== Pseudomonas putida PP_2662 (Porin domain-containing protein) ==

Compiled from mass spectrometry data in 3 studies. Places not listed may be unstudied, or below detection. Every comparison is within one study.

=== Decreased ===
Pseudomonas putida KT2440 strain HGL0496 cultured in M9 glucose medium | isoprenol vs no isoprenol | 12-fold (n=3)
Pseudomonas putida KT2440 strain HGL0500 cultured in M9 glucose medium | isoprenol vs no isoprenol | 23-fold (n=3)
Pseudomonas putida KT2440 strain HGL0638 cultured in M9 glucose medium | isoprenol vs no isoprenol | 10-fold (n=3)
Pseudomonas putida KT2440 strain HGL0640 cultured in M9 glucose medium | isoprenol vs no isoprenol | 35-fold (n=3)
Pseudomonas putida KT2440 cultures | CRISPRi of PP_0226, PP_2339, PP_3365 vs control strain | 2.7-fold (n=3)
Pseudomonas putida KT2440 cultures carrying CRISPRi gRNA arrays | CRISPRi PP_0368/PP_0812/PP_1769 array vs control strain | 43-fold (n=3)
Pseudomonas putida KT2440 CRISPRi strains engineered for isoprenol production | CRISPRi PP_0368+PP_0437 vs control strain | quantified only in control (n=3)
Pseudomonas putida KT2440 CRISPRi strains engineered for isoprenol production | CRISPRi PP_0368+PP_0751+PP_0812 vs control strain | quantified only in control (n=3)
Pseudomonas putida KT2440 CRISPRi strains engineered for isoprenol production | CRISPRi PP_0368+PP_0751+PP_0813 vs control strain | quantified only in control (n=3)
Pseudomonas putida KT2440 CRISPRi strains engineered for isoprenol production | CRISPRi PP_0368+PP_0751+PP_4189 vs control strain | quantified only in control (n=3); this study has 13 more such comparisons
Pseudomonas putida KT2440 engineered strains for isoprenol production | CRISPRi array targeting PP_0368, PP_0528, PP_0751, PP_0815 vs control strain | 1.7-fold (n=3)
rhamnolipid-producing Pseudomonas putida JAG1 (KT2440 derivative) cells grown in M9 mineral medium | acetate vs glucose as sole carbon source | 84-fold (n=5)